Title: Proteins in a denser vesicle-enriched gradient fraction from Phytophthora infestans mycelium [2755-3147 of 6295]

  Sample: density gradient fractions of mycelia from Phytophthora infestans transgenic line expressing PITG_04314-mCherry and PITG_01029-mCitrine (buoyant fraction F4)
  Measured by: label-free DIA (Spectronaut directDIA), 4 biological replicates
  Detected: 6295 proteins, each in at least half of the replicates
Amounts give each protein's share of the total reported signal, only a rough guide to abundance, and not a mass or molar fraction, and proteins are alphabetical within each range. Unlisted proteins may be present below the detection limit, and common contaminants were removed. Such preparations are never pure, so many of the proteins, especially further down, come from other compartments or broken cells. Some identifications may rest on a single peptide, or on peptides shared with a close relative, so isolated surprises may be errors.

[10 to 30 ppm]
gene,protein
PITG_00036,U3 small nucleolar RNA-associated protein 6
PITG_00056,conserved hypothetical protein
PITG_00205,conserved hypothetical protein
PITG_00265,Mitochondrial Carrier (MC) Family
PITG_00284,"phospholipase D, Pi-PXTM-PLD"
PITG_00293,conserved hypothetical protein
PITG_00295,conserved hypothetical protein
PITG_00308,conserved hypothetical protein
PITG_00352,pyruvate dehydrogenase kinase-like protein
PITG_00389,conserved hypothetical protein
PITG_00416,"calcium-dependent protein kinase, putative"
PITG_00440,myotubularin-like protein
PITG_00473,"tetratricopeptide repeat protein, putative"
PITG_00495,fat-free family protein
PITG_00546,myosin-like protein
PITG_00552,memo-like protein
PITG_00562,Mitochondrial Tricarboxylate Carrier (MTC) Family
PITG_00570,"phosphatidylserine synthase, putative"
PITG_00687,"serine protease family S09X, putative"
PITG_00694,Sulfate Permease (SulP) Family
PITG_00705,conserved hypothetical protein
PITG_00717,myosin-like protein
PITG_00724,conserved hypothetical protein
PITG_00744,conserved hypothetical protein
PITG_00783,peptidyl-prolyl cis-trans isomerase 10
PITG_00857,conserved hypothetical protein
PITG_00871,2OG-Fe(II) oxygenase superfamily protein
PITG_00979,conserved hypothetical protein
PITG_00995,conserved hypothetical protein
PITG_01046,beta-lactamase-like protein
PITG_01109,"palmitoyltransferase, putative"
PITG_01144,conserved hypothetical protein
PITG_01224,conserved hypothetical protein
PITG_01225,conserved hypothetical protein
PITG_01245,"chorismate mutase, putative"
PITG_01251,conserved hypothetical protein
PITG_01271,"protein kinase, putative"
PITG_01325,myosin-like protein
PITG_01478,conserved hypothetical protein
PITG_01614,"carbon catabolite repressor protein, putative"
PITG_01674,conserved hypothetical protein
PITG_01737,"DNA damage-binding protein, putative"
PITG_01738,conserved hypothetical protein
PITG_01769,chorismate synthase
PITG_01785,conserved hypothetical protein
PITG_01847,conserved hypothetical protein
PITG_01897,"histone deacetylase, putative"
PITG_01925,"transmembrane protein, putative"
PITG_01953,"serine/threonine-protein phosphatase, putative"
PITG_01966,conserved hypothetical protein
PITG_01992,conserved hypothetical protein
PITG_02003,conserved hypothetical protein
PITG_02008,cleavage induced hypothetical protein
PITG_02047,conserved hypothetical protein
PITG_02054,"DNA primase small subunit, putative"
PITG_02055,conserved hypothetical protein
PITG_02105,"uracil phosphoribosyltransferase, putative"
PITG_02145,conserved hypothetical protein
PITG_02146,conserved hypothetical protein
PITG_02177,"metalloprotease family M48X, putative"
PITG_02197,"DNA topoisomerase, putative"
PITG_02207,conserved hypothetical protein
PITG_02208,conserved hypothetical protein
PITG_02264,"protein kinase, putative"
PITG_02285,conserved hypothetical protein
PITG_02286,"chromatin-remodeling complex ATPase chain, putative"
PITG_02289,"acetyl-coenzyme A transporter, putative"
PITG_02290,conserved hypothetical protein
PITG_02293,conserved hypothetical protein
PITG_02428,15-hydroxyprostaglandin dehydrogenase
PITG_02430,conserved hypothetical protein
PITG_02498,"iron sulfur cluster assembly protein 1, mitochondrial precursor"
PITG_02566,"condensin-2 complex subunit G2, putative"
PITG_02634,conserved hypothetical protein
PITG_02661,conserved hypothetical protein
PITG_02720,conserved hypothetical protein
PITG_02731,conserved hypothetical protein
PITG_02735,"2,3-bisphosphoglycerate-dependent phosphoglycerate mutase, putative"
PITG_02800,conserved hypothetical protein
PITG_02805,"DNA mismatch repair protein Msh2, putative"
PITG_02812,"type I inositol-3,4-bisphosphate 4-phosphatase, putative"
PITG_02943,"palmitoyltransferase, putative"
PITG_02974,conserved hypothetical protein
PITG_03002,"patatin-like phospholipase, putative"
PITG_03084,nuclease C1
PITG_03152,conserved hypothetical protein
PITG_03336,"GTP-binding protein TypA/BipA, putative"
PITG_03337,conserved hypothetical protein
PITG_03400,"crinkler (CRN) family protein, putative"
PITG_03401,"chromodomain-helicase-DNA-binding protein, putative"
PITG_03408,conserved hypothetical protein
PITG_03451,conserved hypothetical protein
PITG_03548,"nucleolar protein, putative"
PITG_03781,conserved hypothetical protein
PITG_03815,"FAD-dependent oxidoreductase domain-containing protein, putative"
PITG_03825,myosin-like protein
PITG_03901,serine/threonine protein kinase
PITG_03902,conserved hypothetical protein
PITG_03915,"glutamyl-tRNA(Gln) amidotransferase subunit, putative"
PITG_03957,conserved hypothetical protein
PITG_03966,NhaC Na:H antiporter (NhaC) family protein
PITG_04104,conserved hypothetical protein
PITG_04115,conserved hypothetical protein
PITG_04283,conserved hypothetical protein
PITG_04538,"splicing factor 3 subunit, putative"
PITG_04564,conserved hypothetical protein
PITG_04570,conserved hypothetical protein
PITG_04610,"dolichyl-diphosphooligosaccharide-protein glycosyltransferase subunit, putative"
PITG_04648,conserved hypothetical protein
PITG_04651,exportin-like protein
PITG_04663,conserved hypothetical protein
PITG_04670,conserved hypothetical protein
PITG_04691,"pyridine nucleotide-disulphide oxidoreductase, putative"
PITG_04715,"pantothenate kinase, putative"
PITG_04812,"crinkler (CRN) family protein, putative"
PITG_04845,conserved hypothetical protein
PITG_04875,"xaa-Pro aminopeptidase, putative"
PITG_04934,"enoyl-CoA hydratase/isomerase family, putative"
PITG_05005,conserved hypothetical protein
PITG_05103,conserved hypothetical protein
PITG_05151,Amino Acid/Auxin Permease (AAAP) Family
PITG_05324,conserved hypothetical protein
PITG_05326,"Poly(A) polymerase, putative"
PITG_05375,conserved hypothetical protein
PITG_05421,conserved hypothetical protein
PITG_05494,conserved hypothetical protein
PITG_05508,"polycomb protein, putative"
PITG_05622,conserved hypothetical protein
PITG_05633,conserved hypothetical protein
PITG_05757,"structural maintenance of chromosomes protein, putative"
PITG_05839,conserved hypothetical protein
PITG_05945,conserved hypothetical protein
PITG_05953,conserved hypothetical protein
PITG_05961,conserved hypothetical protein
PITG_05989,"myb-like DNA-binding protein, putative"
PITG_06184,conserved hypothetical protein
PITG_06363,conserved hypothetical protein
PITG_06380,conserved hypothetical protein
PITG_06454,"adenosylmethionine-8-amino-7-oxononanoate aminotransferase, putative"
PITG_06611,"vacuolar amino acid transporter, putative"
PITG_06667,"U3 small nucleolar RNA-associated protein, putative"
PITG_06723,conserved hypothetical protein
PITG_06749,bifunctional dihydrofolate reductase-thymidylate synthase 2
PITG_06776,RAC family serine/threonine-protein kinase
PITG_06788,exoglucanase 1 precursor
PITG_06817,"inactive ubiquitin carboxyl-terminal hydrolase, putative"
PITG_06864,"cytosolic endo-beta-N-acetylglucosaminidase, putative"
PITG_06867,conserved hypothetical protein
PITG_06943,conserved hypothetical protein
PITG_06978,"metalloprotease family M20D, putative"
PITG_07010,conserved hypothetical protein
PITG_07038,serine/threonine-protein phosphatase ppe1
PITG_07053,conserved hypothetical protein
PITG_07111,conserved hypothetical protein
PITG_07153,"serine protease family S10, putative"
PITG_07156,"serine protease family S10, putative"
PITG_07191,"protein kinase, putative"
PITG_07200,conserved hypothetical protein
PITG_07232,conserved hypothetical protein
PITG_07239,"tartrate-resistant acid phosphatase type 5, putative"
PITG_07296,"nucleolar protein 10, putative"
PITG_07297,conserved hypothetical protein
PITG_07321,conserved hypothetical protein
PITG_07434,isoamyl acetate-hydrolyzing esterase 1
PITG_07569,"secreted RxLR effector peptide protein, putative"
PITG_07695,conserved hypothetical protein
PITG_07700,conserved hypothetical protein
PITG_07745,conserved hypothetical protein
PITG_07809,"casein kinase I, putative"
PITG_07823,DNA topoisomerase 2
PITG_07827,conserved hypothetical protein
PITG_07841,glycyl-tRNA synthetase
PITG_07865,"autophagy-related protein, putative"
PITG_07887,26S proteasome non-ATPase regulatory subunit 6
PITG_07965,conserved hypothetical protein
PITG_07968,"protein kinase, putative"
PITG_07995,"cyclin-dependent kinase, putative"
PITG_07999,"alpha-tubulin, putative"
PITG_08024,conserved hypothetical protein
PITG_08045,dimethyladenosine transferase
PITG_08094,inorganic pyrophosphatase
PITG_08183,conserved hypothetical protein
PITG_08189,"pre-mRNA-splicing factor, Crooked neck-like protein"
PITG_08235,conserved hypothetical protein
PITG_08393,conserved hypothetical protein
PITG_08441,conserved hypothetical protein
PITG_08452,conserved hypothetical protein
PITG_08461,conserved hypothetical protein
PITG_08487,conserved hypothetical protein
PITG_08529,conserved hypothetical protein
PITG_08532,Drug/Metabolite Transporter (DMT) Superfamily
PITG_08552,conserved hypothetical protein
PITG_08571,Drug/Metabolite Transporter (DMT) Superfamily
PITG_08594,conserved hypothetical protein
PITG_08680,conserved hypothetical protein
PITG_08687,Mitochondrial Carrier (MC) Family
PITG_08688,conserved hypothetical protein
PITG_08692,conserved hypothetical protein
PITG_08777,conserved hypothetical protein
PITG_08781,conserved hypothetical protein
PITG_08874,conserved hypothetical protein
PITG_08946,conserved hypothetical protein
PITG_08984,"protein kinase, putative"
PITG_09004,conserved hypothetical protein
PITG_09042,"DEAD/DEAH box RNA helicase, putative"
PITG_09211,conserved hypothetical protein
PITG_09216,"secreted RxLR effector peptide protein, putative"
PITG_09220,conserved hypothetical protein
PITG_09243,"rRNA methyltransferase, putative"
PITG_09260,conserved hypothetical protein
PITG_09297,conserved hypothetical protein
PITG_09310,"6-phosphofructo-2-kinase/fructose-2, 6-biphosphatase, putative"
PITG_09384,"aquaporin, putative"
PITG_09405,"ribosomal RNA large subunit methyltransferase J, putative"
PITG_09425,DNA-directed RNA polymerase III subunit RPC5-like protein
PITG_09475,conserved hypothetical protein
PITG_09597,conserved hypothetical protein
PITG_09679,conserved hypothetical protein
PITG_09698,"histidine biosynthesis trifunctional protein, putative"
PITG_09712,"DNA-directed RNA polymerase I, II, and III subunit rpabc3, putative"
PITG_09753,conserved hypothetical protein
PITG_09782,"palmitoyltransferase, putative"
PITG_09930,"type II inositol-3,4-bisphosphate 4-phosphatase, putative"
PITG_09954,"patatin-like phospholipase, putative"
PITG_10148,conserved hypothetical protein
PITG_10163,conserved hypothetical protein
PITG_10166,"N(2),N(2)-dimethylguanosine tRNA methyltransferase, putative"
PITG_10173,"NADPH-cytochrome P450 reductase, putative"
PITG_10240,"pirin, putative"
PITG_10314,conserved hypothetical protein
PITG_10315,"UDP-sugar pyrophospharylase, putative"
PITG_10316,RNA exonuclease 4
PITG_10414,conserved hypothetical protein
PITG_10460,conserved hypothetical protein
PITG_10479,conserved hypothetical protein
PITG_10524,"gastricsin, aspartyl protease family A01A, putative"
PITG_10736,"cysteine protease family C54, putative"
PITG_10777,imidazoleglycerol-phosphate dehydratase
PITG_10817,nonsense transcript regulator
PITG_10857,"ubiquitin fusion degradation protein, putative"
PITG_10877,"peptidyl-prolyl cis-trans isomerase, putative"
PITG_10895,conserved hypothetical protein
PITG_11000,"ATP-dependent RNA helicase, putative"
PITG_11012,conserved hypothetical protein
PITG_11013,guanylate kinase
PITG_11039,conserved hypothetical protein
PITG_11114,conserved hypothetical protein
PITG_11146,conserved hypothetical protein
PITG_11290,"solute carrier family, facilitated glucose transporter, putative"
PITG_11327,Annexin (Annexin) Family
PITG_11467,conserved hypothetical protein
PITG_11468,"peptide deformylase, putative"
PITG_11531,conserved hypothetical protein
PITG_11685,conserved hypothetical protein
PITG_11720,conserved hypothetical protein
PITG_11805,"splicing factor, arginine/serine-rich, putative"
PITG_11857,"C2 domain-containing protein, putative"
PITG_11964,conserved hypothetical protein
PITG_12120,NPL4-like protein
PITG_12156,Annexin (Annexin) Family
PITG_12162,"RNA-binding protein, putative"
PITG_12167,Mitochondrial Carrier (MC) Family
PITG_12305,rRNA-processing protein FCF1
PITG_12486,conserved hypothetical protein
PITG_12495,hydroxymethylglutaryl-CoA synthase
PITG_12578,acyl-CoA desaturase 1
PITG_12827,sporulation induced hypothetical protein
PITG_12854,Mitochondrial Carrier (MC) Family
PITG_12872,MtN3-like protein
PITG_12915,"sorting nexin, putative"
PITG_12958,conserved hypothetical protein
PITG_12980,conserved hypothetical protein
PITG_12988,conserved hypothetical protein
PITG_13111,conserved hypothetical protein
PITG_13151,protein transporter Sec24
PITG_13166,conserved hypothetical protein
PITG_13226,conserved hypothetical protein
PITG_13239,Mitochondrial Carrier (MC) Family
PITG_13373,conserved hypothetical protein
PITG_13412,conserved hypothetical protein
PITG_13546,"sphingosine kinase, putative"
PITG_13558,ATP-binding Cassette (ABC) Superfamily
PITG_13622,conserved hypothetical protein
PITG_13686,Sulfate Permease (SulP) Family
PITG_13718,conserved hypothetical protein
PITG_13803,"Hect domain-containing protein, putative"
PITG_13829,conserved hypothetical protein
PITG_13833,conserved hypothetical protein
PITG_13845,conserved hypothetical protein
PITG_13853,conserved hypothetical protein
PITG_13889,"4-coumarate-CoA ligase, putative"
PITG_13919,conserved hypothetical protein
PITG_14066,"CUG-BP- and ETR-3-like factor, putative"
PITG_14229,"mannose-1-phosphate guanyltransferase beta, putative"
PITG_14363,conserved hypothetical protein
PITG_14379,conserved hypothetical protein
PITG_14397,proliferating cell nuclear antigen
PITG_14492,"NmrA-like family protein, putative"
PITG_14497,"isoprenylcysteine carboxyl methyltransferase, putative"
PITG_14572,conserved hypothetical protein
PITG_14587,conserved hypothetical protein
PITG_14593,conserved hypothetical protein
PITG_14640,conserved hypothetical protein
PITG_14658,conserved hypothetical protein
PITG_14766,conserved hypothetical protein
PITG_14810,conserved hypothetical protein
PITG_15072,"serine protease family S33, putative"
PITG_15100,histidine ammonia-lyase
PITG_15394,"serine protease family S33, putative"
PITG_15398,conserved hypothetical protein
PITG_15463,lamin-like protein
PITG_15486,"general transcription factor IIH subunit, putative"
PITG_15519,conserved hypothetical protein
PITG_15529,exosome complex exonuclease RRP45-like protein
PITG_15531,"glutathione S-transferase, putative"
PITG_15564,conserved hypothetical protein
PITG_15694,dihydroorotase
PITG_15696,TFIIH basal transcription factor complex helicase subunit
PITG_15739,protein MYG1
PITG_15787,conserved hypothetical protein
PITG_15791,"glycoside hydrolase, putative"
PITG_15837,"chromodomain protein, putative"
PITG_15868,"DNA primase, putative"
PITG_15899,conserved hypothetical protein
PITG_16076,"glyoxylate/hydroxypyruvate reductase A, putative"
PITG_16102,"homocysteine S-methyltransferase, putative"
PITG_16317,"regulator of microtubule dynamics protein, putative"
PITG_16430,conserved hypothetical protein
PITG_16446,"ribosomal protein S6 kinase, putative"
PITG_16623,Crinkler (CRN) family protein
PITG_16684,"transmembrane protein, putative"
PITG_16798,phospholipase D
PITG_16856,"hypoxanthine-guanine phosphoribosyltransferase, putative"
PITG_16924,conserved hypothetical protein
PITG_16959,transglutaminase elicitor M81D
PITG_16963,transglutaminase elicitor M81C
PITG_16981,thrombospondin-like protein
PITG_17025,conserved hypothetical protein
PITG_17071,"malonyl-CoA decarboxylase (MCD), putative"
PITG_17091,histone chaperone ASF1-like protein
PITG_17105,conserved hypothetical protein
PITG_17137,conserved hypothetical protein
PITG_17153,threonyl-tRNA synthetase
PITG_17243,conserved hypothetical protein
PITG_17312,"SUMO-activating enzyme (SAE), putative"
PITG_17387,"ras-specific guanine nucleotide-releasing factor, putative"
PITG_17461,"Rab11 family GTPase, putative"
PITG_17489,conserved hypothetical protein
PITG_17531,"crinkler (CRN) family protein, putative"
PITG_17568,conserved hypothetical protein
PITG_17608,"spermine synthase, putative"
PITG_17632,conserved hypothetical protein
PITG_17710,charged multivesicular body protein 1b-2
PITG_17745,"inositol hexakisphosphate and diphosphoinositol-pentakisphosphate kinase, putative"
PITG_17748,"leucyl-tRNA synthetase, putative"
PITG_17965,conserved hypothetical protein
PITG_17982,conserved hypothetical protein
PITG_17997,conserved hypothetical protein
PITG_18007,"CDP-alcohol phosphatidyltransferase, putative"
PITG_18008,conserved hypothetical protein
PITG_18011,conserved hypothetical protein
PITG_18019,MMS19 nucleotide excision repair protein
PITG_18073,"cell division protein kinase, putative"
PITG_18103,"Poly(A) RNA polymerase, putative"
PITG_18244,conserved hypothetical protein
PITG_18372,myotubularin-like protein
PITG_18378,conserved hypothetical protein
PITG_18411,conserved hypothetical protein
PITG_18458,conserved hypothetical protein
PITG_18683,"avrblb2 family secreted RxLR effector peptide, putative"
PITG_18786,conserved hypothetical protein
PITG_19044,conserved hypothetical protein
PITG_19122,conserved hypothetical protein
PITG_19411,conserved hypothetical protein
PITG_19461,conserved hypothetical protein
PITG_19769,conserved hypothetical protein
PITG_19775,conserved hypothetical protein
PITG_19876,conserved hypothetical protein
PITG_19916,conserved hypothetical protein
PITG_20146,Drug/Metabolite Transporter (DMT) Superfamily
PITG_20239,ATP-binding Cassette (ABC) Superfamily
PITG_20313,Cation Diffusion Facilitator (CDF) Family
PITG_20346,hypothetical protein
PITG_20528,conserved hypothetical protein
PITG_20585,"AhpC/TSA family Redoxin, putative"
PITG_20743,"nuclear transport factor, putative"
PITG_20839,conserved hypothetical protein
PITG_20928,"condensin complex subunit, putative"
PITG_21048,conserved hypothetical protein
PITG_21222,conserved hypothetical protein
PITG_21619,"homoserine O-acetyltransferase, putative"
PITG_22848,Crinkler (CRN) family protein
PITG_23205,"4-nitrophenylphosphatase, putative"